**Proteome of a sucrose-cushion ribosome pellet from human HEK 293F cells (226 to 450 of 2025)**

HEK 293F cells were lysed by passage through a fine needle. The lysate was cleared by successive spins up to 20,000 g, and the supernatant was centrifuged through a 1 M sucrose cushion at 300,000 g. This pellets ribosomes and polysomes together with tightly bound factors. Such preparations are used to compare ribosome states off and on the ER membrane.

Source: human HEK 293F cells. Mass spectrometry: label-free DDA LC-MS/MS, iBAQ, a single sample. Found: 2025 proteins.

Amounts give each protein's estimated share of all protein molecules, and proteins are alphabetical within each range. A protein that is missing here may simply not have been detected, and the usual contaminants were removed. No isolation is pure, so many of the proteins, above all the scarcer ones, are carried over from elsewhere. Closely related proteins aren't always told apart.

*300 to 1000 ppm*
- ATP-binding cassette sub-family F member 1 (ABCF1)
- Actin-related protein 2 (ACTR2)
- Actin-related protein 3 (ACTR3)
- THO complex subunit 4 (ALYREF)
- Calnexin (CANX)
- CCR4-NOT transcription complex subunit 3 (CNOT3)
- Density-regulated protein (DENR)
- Eukaryotic translation initiation factor 3 subunit E (EIF3E)
- Eukaryotic translation initiation factor 3 subunit J (EIF3J)
- Eukaryotic translation initiation factor 3 subunit M (EIF3M)
- Eukaryotic translation initiation factor 5B (EIF5B)
- Protein FAM98A (FAM98A)
- Ras GTPase-activating protein-binding protein 2 (G3BP2)
- Glycogen [starch] synthase, muscle (GYS1)
- Histone H4 (H4C1)
- 3-hydroxy-3-methylglutaryl-coenzyme A reductase (HMGCR)
- Heterogeneous nuclear ribonucleoprotein R (HNRNPR)
- Far upstream element-binding protein 2 (KHSRP)
- Protein mago nashi homolog 2 (MAGOHB)
- Helicase MOV-10 (MOV10)
- Large ribosomal subunit protein mL42 (MRPL42)
- Nucleolin (NCL)
- Nucleoside diphosphate kinase B (NME2)
- 28 kDa heat- and acid-stable phosphoprotein (PDAP1)
- Protein disulfide-isomerase A3 (PDIA3)
- Protein disulfide-isomerase A4 (PDIA4)
- Protein disulfide-isomerase A6 (PDIA6)
- DNA-dependent protein kinase catalytic subunit (PRKDC)
- cGMP-dependent protein kinase 1 (PRKG1)
- RNA-binding protein 8A (RBM8A)
- Protein RCC2 (RCC2)
- Ribonuclease H2 subunit B (RNASEH2B)
- Superkiller complex protein 8 (SKIC8)
- Structural maintenance of chromosomes protein 2 (SMC2)
- Structural maintenance of chromosomes protein 4 (SMC4)
- Survival motor neuron protein (SMN1)
- Superoxide dismutase [Cu-Zn] (SOD1)
- Serine-threonine kinase receptor-associated protein (STRAP)
- Regulator of nonsense transcripts 1 (UPF1)
- 14-3-3 protein epsilon (YWHAE)

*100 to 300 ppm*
- ATP-citrate synthase (ACLY)
- Aminoacyl tRNA synthase complex-interacting multifunctional protein 1 (AIMP1)
- Acidic leucine-rich nuclear phosphoprotein 32 family member A (ANP32A)
- Acidic leucine-rich nuclear phosphoprotein 32 family member B (ANP32B)
- Apoptosis inhibitor 5 (API5)
- Rho GDP-dissociation inhibitor 1 (ARHGDIA)
- Actin-related protein 2/3 complex subunit 2 (ARPC2)
- Actin-related protein 2/3 complex subunit 4 (ARPC4)
- Activating signal cointegrator 1 complex subunit 1 (ASCC1)
- Phospholipid-transporting ATPase VB (ATP10B)
- ATP synthase F(1) complex subunit delta, mitochondrial (ATP5F1D)
- BRCA2 and CDKN1A-interacting protein (BCCIP)
- Transcription factor BTF3 (BTF3)
- Transcription factor BTF3 homolog 4 (BTF3L4)
- Mitotic checkpoint protein BUB3 (BUB3)
- Calmodulin-3 (CALM3/CALM2/CALM1)
- F-actin-capping protein subunit alpha-1 (CAPZA1)
- Coiled-coil domain-containing protein 124 (CCDC124)
- T-complex protein 1 subunit beta (CCT2)
- T-complex protein 1 subunit gamma (CCT3)
- T-complex protein 1 subunit delta (CCT4)
- T-complex protein 1 subunit epsilon (CCT5)
- T-complex protein 1 subunit zeta (CCT6A)
- T-complex protein 1 subunit eta (CCT7)
- T-complex protein 1 subunit theta (CCT8)
- CD63 antigen (CD63)
- Cell division cycle 5-like protein (CDC5L)
- Cyclin-dependent kinase 1 (CDK1)
- Cofilin-1 (CFL1)
- Cytoskeleton-associated protein 5 (CKAP5)
- Protein CMSS1 (CMSS1)
- CCR4-NOT transcription complex subunit 1 (CNOT1)
- Cold shock domain-containing protein E1 (CSDE1)
- Aspartate--tRNA ligase, cytoplasmic (DARS1)
- DAZ-associated protein 1 (DAZAP1)
- Nucleolar RNA helicase 2 (DDX21)
- Derlin-1 (DERL1)
- ATP-dependent RNA helicase DHX29 (DHX29)
- ATP-dependent RNA helicase DHX30 (DHX30)
- ATP-dependent DNA/RNA helicase DHX36 (DHX36)
- Dimethyladenosine transferase (DIMT1)
- DnaJ homolog subfamily A member 1 (DNAJA1)
- DnaJ homolog subfamily C member 2 (DNAJC2)
- Eukaryotic translation initiation factor 1 (EIF1)
- Eukaryotic translation initiation factor 1A, X-chromosomal (EIF1AX/EIF1AY)
- Eukaryotic translation initiation factor 2D (EIF2D)
- Eukaryotic translation initiation factor 2 subunit 1 (EIF2S1)
- Eukaryotic translation initiation factor 2 subunit 3 (EIF2S3/EIF2S3B)
- Eukaryotic translation initiation factor 4E type 2 (EIF4E2)
- Eukaryotic translation initiation factor 4 gamma 2 (EIF4G2)
- Eukaryotic translation initiation factor 4 gamma 3 (EIF4G3)
- Eukaryotic translation initiation factor 4H (EIF4H)
- Bifunctional glutamate/proline--tRNA ligase (EPRS1)
- Constitutive coactivator of PPAR-gamma-like protein 1 (FAM120A)
- FAST kinase domain-containing protein 5, mitochondrial (FASTKD5)
- Peptidyl-prolyl cis-trans isomerase FKBP1A (FKBP1A)
- Peptidyl-prolyl cis-trans isomerase FKBP9 (FKBP9)
- Fragile X messenger ribonucleoprotein 1 (FMR1)
- Protein FRG1 (FRG1)
- Ferritin light chain (FTL)
- Far upstream element-binding protein 1 (FUBP1)
- Far upstream element-binding protein 3 (FUBP3)
- RNA-binding protein FXR2 (FXR2)
- Gem-associated protein 2 (GEMIN2)
- Gem-associated protein 5 (GEMIN5)
- Guided entry of tail-anchored proteins factor 1 (GET1)
- GRB10-interacting GYF protein 2 (GIGYF2)
- Lactoylglutathione lyase (GLO1)
- Glucose-6-phosphate isomerase (GPI)
- Glutathione S-transferase P (GSTP1)
- GTP-binding protein 4 (GTPBP4)
- Histone H1.10 (H1-10)
- Histone H2A type 2-C (H2AC20/H2AC18)
- High mobility group protein B1 (HMGB1)
- High mobility group protein B2 (HMGB2)
- Heterogeneous nuclear ribonucleoprotein A0 (HNRNPA0)
- Heterogeneous nuclear ribonucleoprotein H3 (HNRNPH3)
- Peroxisomal multifunctional enzyme type 2 (HSD17B4)
- Heat shock 70 kDa protein 14 (HSPA14)
- Isoleucine--tRNA ligase, cytoplasmic (IARS1)
- Lysine--tRNA ligase (KARS1)
- KH domain-containing, RNA-binding, signal transduction-associated protein 1 (KHDRBS1)
- Importin subunit alpha-1 (KPNA2)
- La-related protein 1 (LARP1)
- La-related protein 4 (LARP4)
- La-related protein 4B (LARP4B)
- Leucine--tRNA ligase, cytoplasmic (LARS1)
- Protein lin-28 homolog B (LIN28B)
- Protein LLP homolog (LLPH)
- Leucine-rich repeat-containing protein 47 (LRRC47)
- Leucine-rich repeat-containing protein 59 (LRRC59)
- Protein LSM12 (LSM12)
- Microtubule-associated protein 1B (MAP1B)
- Microtubule-associated protein 1 light chain 3 beta (MAP1LC3B/MAP1LC3B2/MAP1LC3A)
- Methionine--tRNA ligase, cytoplasmic (MARS1)
- Matrin-3 (MATR3)
- Malate dehydrogenase, cytoplasmic (MDH1)
- Methionine aminopeptidase 1 (METAP1)
- Macrophage migration inhibitory factor (MIF)
- Multiple myeloma tumor-associated protein 2 (MMTAG2)
- mRNA turnover protein 4 homolog (MRTO4)
- RNA-binding protein Musashi homolog 1 (MSI1)
- Mitochondrial carrier homolog 2 (MTCH2)
- Myb-binding protein 1A (MYBBP1A)
- N-alpha-acetyltransferase 20 (NAA20)
- N-alpha-acetyltransferase 25, NatB auxiliary subunit (NAA25)
- NADH dehydrogenase [ubiquinone] iron-sulfur protein 4, mitochondrial (NDUFS4)
- Ubiquitin-like protein NEDD8 (NEDD8)
- MKI67 FHA domain-interacting nucleolar phosphoprotein (NIFK)
- RNA cytosine C(5)-methyltransferase NSUN2 (NSUN2)
- Protein disulfide-isomerase (P4HB)
- Poly(rC)-binding protein 1 (PCBP1)
- Proliferating cell nuclear antigen (PCNA)
- Phosphatidylethanolamine-binding protein 1 (PEBP1)
- 6-phosphogluconate dehydrogenase, decarboxylating (PGD)
- Phosphoglycerate kinase 1 (PGK1)
- Polymerase delta-interacting protein 3 (POLDIP3)
- Peroxiredoxin-4 (PRDX4)
- Peroxiredoxin-6 (PRDX6)
- Glucosidase 2 subunit beta (PRKCSH)
- Interferon-inducible double-stranded RNA-dependent protein kinase activator A (PRKRA)
- Pre-mRNA-processing factor 19 (PRPF19)
- Protein PRRC2C (PRRC2C)
- Paraspeckle component 1 (PSPC1)
- Pumilio homolog 1 (PUM1)
- Transcriptional regulator protein Pur-beta (PURB)
- Partner of Y14 and mago (PYM1)
- RNA-binding protein Raly (RALY)
- Ran-specific GTPase-activating protein (RANBP1)
- Arginine--tRNA ligase, cytoplasmic (RARS1)
- RNA-binding protein 14 (RBM14)
- RNA-binding protein 39 (RBM39)
- RNA-binding protein 4 (RBM4/RBM4B)
- RNA-binding motif, single-stranded-interacting protein 1 (RBMS1)
- Replication factor C subunit 2 (RFC2)
- RNA-binding protein with serine-rich domain 1 (RNPS1)
- Dolichyl-diphosphooligosaccharide--protein glycosyltransferase subunit 1 (RPN1)
- Dolichyl-diphosphooligosaccharide--protein glycosyltransferase subunit 2 (RPN2)
- Small ribosomal subunit protein eS17 (RPS17)
- Ribosomal L1 domain-containing protein 1 (RSL1D1)
- RuvB-like 1 (RUVBL1)
- RuvB-like 2 (RUVBL2)
- SAP domain-containing ribonucleoprotein (SARNP)
- Sterol carrier protein 2 (SCP2)
- Signal peptidase complex catalytic subunit SEC11A (SEC11A)
- Protein transport protein Sec61 subunit beta (SEC61B)
- Septin-11 (SEPTIN11)
- Septin-2 (SEPTIN2)
- Septin-7 (SEPTIN7)
- Septin-9 (SEPTIN9)
- Serpin H1 (SERPINH1)
- Protein SET (SET/SETSIP)
- Structural maintenance of chromosomes protein 1A (SMC1A)
- Structural maintenance of chromosomes protein 3 (SMC3)
- U1 small nuclear ribonucleoprotein 70 kDa (SNRNP70)
- U2 small nuclear ribonucleoprotein A' (SNRPA1)
- U2 small nuclear ribonucleoprotein B'' (SNRPB2)
- Small nuclear ribonucleoprotein Sm D1 (SNRPD1)
- Small nuclear ribonucleoprotein E (SNRPE)
- Serine/arginine-rich splicing factor 5 (SRSF5)
- Lupus La protein (SSB)
- Double-stranded RNA-binding protein Staufen homolog 2 (STAU2)
- Transcription elongation regulator 1 (TCERG1)
- T-complex protein 1 subunit alpha (TCP1)
- Mitochondrial import receptor subunit TOM20 homolog (TOMM20)
- E3 ubiquitin/ISG15 ligase TRIM25 (TRIM25)
- Transcription intermediary factor 1-beta (TRIM28)
- tRNA (guanine(27)-N(2))-dimethyltransferase (TRMT1L)
- Tubulin beta chain (TUBB)
- Tubulin gamma-1 chain (TUBG1/TUBG2)
- Alpha-taxilin (TXLNA)
- Gamma-taxilin (TXLNG)
- Splicing factor U2AF 35 kDa subunit (U2AF1)
- U2 snRNP-associated SURP motif-containing protein (U2SURP)
- Ubiquitin-associated protein 2 (UBAP2)
- Ubiquitin-conjugating enzyme E2 D3 (UBE2D3)
- Ubiquitin-conjugating enzyme E2 L3 (UBE2L3)
- Ubiquitin-conjugating enzyme E2 N (UBE2N/UBE2NL)
- Regulator of nonsense transcripts 3B (UPF3B)
- Ubiquitin carboxyl-terminal hydrolase 10 (USP10)
- Ubiquitin carboxyl-terminal hydrolase 39 (USP39)
- Vimentin (VIM)
- Tyrosine--tRNA ligase, cytoplasmic (YARS1)
- YTH domain-containing family protein 3 (YTHDF3)
- Zinc finger CCCH-type antiviral protein 1 (ZC3HAV1)